## SIA2 Sialyltransferase-like protein 2 in Arabidopsis thaliana [Q8RY00]

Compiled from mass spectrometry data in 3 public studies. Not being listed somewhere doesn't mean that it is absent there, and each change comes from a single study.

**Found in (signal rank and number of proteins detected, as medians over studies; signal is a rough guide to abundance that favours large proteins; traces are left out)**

- cell suspension culture — #1800 of 4800 (1 study)
- whole plant — #4500 of 10000 (1 study)

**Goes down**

- seeds of Arabidopsis thaliana accession Cvi-0; imbibed (48 h) vs after-ripened seeds, monosomal fraction: 7x (n=3)